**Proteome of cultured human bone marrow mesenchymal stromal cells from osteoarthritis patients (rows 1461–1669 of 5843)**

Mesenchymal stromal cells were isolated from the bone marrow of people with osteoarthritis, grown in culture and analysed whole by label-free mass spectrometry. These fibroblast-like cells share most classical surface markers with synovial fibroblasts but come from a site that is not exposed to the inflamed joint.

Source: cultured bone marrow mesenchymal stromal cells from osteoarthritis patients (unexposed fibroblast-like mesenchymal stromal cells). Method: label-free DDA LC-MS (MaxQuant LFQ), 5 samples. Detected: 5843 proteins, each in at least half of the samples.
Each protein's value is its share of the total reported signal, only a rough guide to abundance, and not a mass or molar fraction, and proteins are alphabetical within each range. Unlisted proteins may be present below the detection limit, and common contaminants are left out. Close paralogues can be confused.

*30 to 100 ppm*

| gene name | description |
| --- | --- |
| ABI1 | Abl interactor 1 |
| ACAD9 | Complex I assembly factor ACAD9, mitochondrial |
| ACADM | Medium-chain specific acyl-CoA dehydrogenase, mitochondrial |
| ACIN1 | Apoptotic chromatin condensation inducer in the nucleus |
| ACP1 | Low molecular weight phosphotyrosine protein phosphatase |
| ACTR10 | Actin-related protein 10 |
| ACTR1B | Beta-centractin |
| ADAR | Double-stranded RNA-specific adenosine deaminase |
| ADGRE5 | Adhesion G protein-coupled receptor E5 |
| ADPRS | ADP-ribosylhydrolase ARH3 |
| AGPS | Alkyldihydroxyacetonephosphate synthase, peroxisomal |
| ALDOC | Fructose-bisphosphate aldolase C |
| ANKFY1 | Rabankyrin-5 |
| AP1M1 | AP-1 complex subunit mu-1 |
| AP3S1 | AP-3 complex subunit sigma-1 |
| APEH | Acylamino-acid-releasing enzyme |
| APOOL | MICOS complex subunit MIC27 |
| ARF6 | ADP-ribosylation factor 6 |
| ARHGEF17 | Rho guanine nucleotide exchange factor 17 |
| ARHGEF7 | Rho guanine nucleotide exchange factor 7 |
| ARL1 | ADP-ribosylation factor-like protein 1 |
| ARSB | Arylsulfatase B |
| ATG7 | Ubiquitin-like modifier-activating enzyme ATG7 |
| ATP1B1 | Sodium/potassium-transporting ATPase subunit beta-1 |
| BIN1 | Myc box-dependent-interacting protein 1 |
| BOLA2 | BolA-like protein 2 |
| BPNT1 | 3'(2'),5'-bisphosphate nucleotidase 1 |
| CARM1 | Histone-arginine methyltransferase CARM1 |
| CCDC124 | Coiled-coil domain-containing protein 124 |
| CCDC6 | Coiled-coil domain-containing protein 6 |
| CCN1 | CCN family member 1 |
| CD276 | CD276 antigen |
| CD2AP | CD2-associated protein |
| CD63 | CD63 antigen |
| CDC42EP1 | Cdc42 effector protein 1 |
| CDK4 | Cyclin-dependent kinase 4 |
| CDK5RAP3 | CDK5 regulatory subunit-associated protein 3 |
| CENPP | Centromere protein P |
| CEP170 | Centrosomal protein of 170 kDa |
| CES1 | Liver carboxylesterase 1 |
| CIRBP | Cold-inducible RNA-binding protein |
| CLASP1 | CLIP-associating protein 1 |
| CNBP | CCHC-type zinc finger nucleic acid binding protein |
| CNOT1 | CCR4-NOT transcription complex subunit 1 |
| COMMD9 | COMM domain-containing protein 9 |
| COPG2 | Coatomer subunit gamma-2 |
| COPS5 | COP9 signalosome complex subunit 5 |
| COPS6 | COP9 signalosome complex subunit 6 |
| CRKL | Crk-like protein |
| CSPG4 | Chondroitin sulfate proteoglycan 4 |
| CYB5A | Cytochrome b5 |
| DAD1 | Dolichyl-diphosphooligosaccharide--protein glycosyltransferase subunit DAD1 |
| DCTN3 | Dynactin subunit 3 |
| DDX21 | Nucleolar RNA helicase 2 |
| DDX3Y | ATP-dependent RNA helicase DDX3Y |
| DEK | Protein DEK |
| DENR | Density-regulated protein |
| DHRS7 | Dehydrogenase/reductase SDR family member 7 |
| DLG1 | Disks large homolog 1 |
| DNAJB4 | DnaJ homolog subfamily B member 4 |
| DNAJC10 | DnaJ homolog subfamily C member 10 |
| DRG1 | Developmentally-regulated GTP-binding protein 1 |
| DRG2 | Developmentally-regulated GTP-binding protein 2 |
| DTYMK | Thymidylate kinase |
| DYNLT1 | Dynein light chain Tctex-type 1 |
| ECHDC1 | Ethylmalonyl-CoA decarboxylase |
| ECI2 | Enoyl-CoA delta isomerase 2 |
| EDC4 | Enhancer of mRNA-decapping protein 4 |
| EFL1 | Elongation factor-like GTPase 1 |
| EIF2AK2 | Interferon-induced, double-stranded RNA-activated protein kinase |
| EIF3K | Eukaryotic translation initiation factor 3 subunit K |
| EIF4E | Eukaryotic translation initiation factor 4E |
| EMP3 | Epithelial membrane protein 3 |
| ENG | Endoglin |
| EPS15 | Epidermal growth factor receptor substrate 15 |
| EPS8 | Epidermal growth factor receptor kinase substrate 8 |
| EPS8L2 | Epidermal growth factor receptor kinase substrate 8-like protein 2 |
| ERAP1 | Endoplasmic reticulum aminopeptidase 1 |
| ERC1 | ELKS/Rab6-interacting/CAST family member 1 |
| ETFDH | Electron transfer flavoprotein-ubiquinone oxidoreductase, mitochondrial |
| EWSR1 | RNA-binding protein EWS |
| FAH | Fumarylacetoacetase |
| FAM3C | Protein FAM3C |
| FAM98A | Protein FAM98A |
| GALK1 | Galactokinase |
| GALNS | N-acetylgalactosamine-6-sulfatase |
| GFM1 | Elongation factor G, mitochondrial |
| GGT5 | Glutathione hydrolase 5 proenzyme |
| GNL1 | Guanine nucleotide-binding protein-like 1 |
| GOLGA2 | Golgin subfamily A member 2 |
| GPS1 | COP9 signalosome complex subunit 1 |
| GUK1 | Guanylate kinase |
| HAGH | Hydroxyacylglutathione hydrolase, mitochondrial |
| HBS1L | HBS1-like protein |
| HECTD1 | E3 ubiquitin-protein ligase HECTD1 |
| HERC4 | Probable E3 ubiquitin-protein ligase HERC4 |
| HIBCH | 3-hydroxyisobutyryl-CoA hydrolase, mitochondrial |
| HINT2 | Adenosine 5'-monophosphoramidase HINT2 |
| HIP1 | Huntingtin-interacting protein 1 |
| HMOX1 | Heme oxygenase 1 |
| HOOK3 | Protein Hook homolog 3 |
| IFI16 | Gamma-interferon-inducible protein 16 |
| ITGA7 | Integrin alpha-7 |
| KPNA6 | Importin subunit alpha-7 |
| LAMTOR5 | Ragulator complex protein LAMTOR5 |
| LNPEP | Leucyl-cystinyl aminopeptidase |
| LNPK | Endoplasmic reticulum junction formation protein lunapark |
| LUC7L2 | Putative RNA-binding protein Luc7-like 2 |
| LYPLA2 | Acyl-protein thioesterase 2 |
| MACROH2A2 | Core histone macro-H2A.2 |
| MAP2K1 | Dual specificity mitogen-activated protein kinase kinase 1 |
| MAT2B | Methionine adenosyltransferase 2 subunit beta |
| MEX3D | RNA-binding protein MEX3D |
| MICOS13 | MICOS complex subunit MIC13 |
| MLEC | Malectin |
| MME | Neprilysin |
| MMS19 | MMS19 nucleotide excision repair protein homolog |
| MOB1A | MOB kinase activator 1A |
| MTHFD2 | Bifunctional methylenetetrahydrofolate dehydrogenase/cyclohydrolase, mitochondrial |
| MTOR | Serine/threonine-protein kinase mTOR |
| MTSS2 | Protein MTSS 2 |
| MTX2 | Metaxin-2 |
| MYG1 | MYG1 exonuclease |
| NACA | Nascent polypeptide-associated complex subunit alpha |
| NAE1 | NEDD8-activating enzyme E1 regulatory subunit |
| NBAS | NBAS subunit of NRZ tethering complex |
| NCLN | BOS complex subunit NCLN |
| NDUFA10 | NADH dehydrogenase [ubiquinone] 1 alpha subcomplex subunit 10, mitochondrial |
| NDUFV3 | NADH dehydrogenase [ubiquinone] flavoprotein 3, mitochondrial |
| NEDD8-MDP1 | Magnesium-dependent phosphatase 1 |
| NIPBL | Nipped-B-like protein |
| NLN | Neurolysin, mitochondrial |
| NOTCH2 | Neurogenic locus notch homolog protein 2 |
| NQO2 | Ribosyldihydronicotinamide dehydrogenase [quinone] |
| NRBP1 | Nuclear receptor-binding protein |
| NUDT21 | Cleavage and polyadenylation specificity factor subunit 5 |
| NUP133 | Nuclear pore complex protein Nup133 |
| NUP214 | Nuclear pore complex protein Nup214 |
| OCIAD1 | OCIA domain-containing protein 1 |
| PABPC4 | Polyadenylate-binding protein 4 |
| PACSIN2 | Protein kinase C and casein kinase substrate in neurons protein 2 |
| PARP1 | Poly [ADP-ribose] polymerase 1 |
| PBXIP1 | Pre-B-cell leukemia transcription factor-interacting protein 1 |
| PFDN2 | Prefoldin subunit 2 |
| PFKM | ATP-dependent 6-phosphofructokinase, muscle type |
| PLPBP | Pyridoxal phosphate homeostasis protein |
| POLR1C | DNA-directed RNA polymerases I and III subunit RPAC1 |
| PPM1F | Protein phosphatase 1F |
| PPP2R2A | Serine/threonine-protein phosphatase 2A 55 kDa regulatory subunit B alpha isoform |
| PRKCA | Protein kinase C alpha type |
| PRMT1 | Protein arginine N-methyltransferase 1 |
| PRPF6 | Pre-mRNA-processing factor 6 |
| PSMF1 | Proteasome inhibitor PI31 subunit |
| PTGES | Prostaglandin E synthase |
| PURB | Transcriptional regulator protein Pur-beta |
| PYCR2 | Pyrroline-5-carboxylate reductase 2 |
| RAB11FIP5 | Rab11 family-interacting protein 5 |
| RAB34 | Ras-related protein Rab-34 |
| RAB3GAP1 | Rab3 GTPase-activating protein catalytic subunit |
| RBBP7 | Histone-binding protein RBBP7 |
| RCC1 | Regulator of chromosome condensation |
| RECK | Reversion-inducing cysteine-rich protein with Kazal motifs |
| RELCH | RAB11-binding protein RELCH |
| RETSAT | All-trans-retinol 13,14-reductase |
| RNF213 | E3 ubiquitin-protein ligase RNF213 |
| ROCK1 | Rho-associated protein kinase 1 |
| RPL22 | Large ribosomal subunit protein eL22 |
| RTN1 | Reticulon-1 |
| RUFY1 | RUN and FYVE domain-containing protein 1 |
| SCAMP3 | Secretory carrier-associated membrane protein 3 |
| SDF4 | 45 kDa calcium-binding protein |
| SEC61G | Protein transport protein Sec61 subunit gamma |
| SEC62 | Translocation protein SEC62 |
| SF3A3 | Splicing factor 3A subunit 3 |
| SLC12A4 | Solute carrier family 12 member 4 |
| SLC25A12 | Electrogenic aspartate/glutamate antiporter SLC25A12, mitochondrial |
| SLC25A13 | Electrogenic aspartate/glutamate antiporter SLC25A13, mitochondrial |
| SLC25A4 | ADP/ATP translocase 1 |
| SLC44A2 | Choline transporter-like protein 2 |
| SMC1A | Structural maintenance of chromosomes protein 1A |
| SNAP23 | Synaptosomal-associated protein 23 |
| SPECC1L | Cytospin-A |
| SPEN | Msx2-interacting protein |
| SPTLC1 | Serine palmitoyltransferase 1 |
| SRRT | Serrate RNA effector molecule homolog |
| TARDBP | TAR DNA-binding protein 43 |
| TBCB | Tubulin-folding cofactor B |
| TBCD | Tubulin-specific chaperone D |
| TIAL1 | Nucleolysin TIAR |
| TIMM44 | Mitochondrial import inner membrane translocase subunit TIM44 |
| TIMP1 | Metalloproteinase inhibitor 1 |
| TKFC | Triokinase/FMN cyclase |
| TMEM63A | Mechanosensitive cation channel TMEM63A |
| TMPO | Lamina-associated polypeptide 2, isoform alpha |
| TOLLIP | Toll-interacting protein |
| TTLL12 | Tubulin--tyrosine ligase-like protein 12 |
| TUBA4A | Tubulin alpha-4A chain |
| TUBG1 | Tubulin gamma-1 chain |
| TXLNA | Alpha-taxilin |
| UAP1 | UDP-N-acetylhexosamine pyrophosphorylase |
| UNC45A | Protein unc-45 homolog A |
| UQCRB | Cytochrome b-c1 complex subunit 7 |
| USP7 | Ubiquitin carboxyl-terminal hydrolase 7 |
| VCAM1 | Vascular cell adhesion protein 1 |
| VPS35L | VPS35 endosomal protein-sorting factor-like |
| WASHC2C | WASH complex subunit 2C |
| WASHC4 | WASH complex subunit 4 |
| WDR44 | WD repeat-containing protein 44 |
| ZMPSTE24 | CAAX prenyl protease 1 homolog |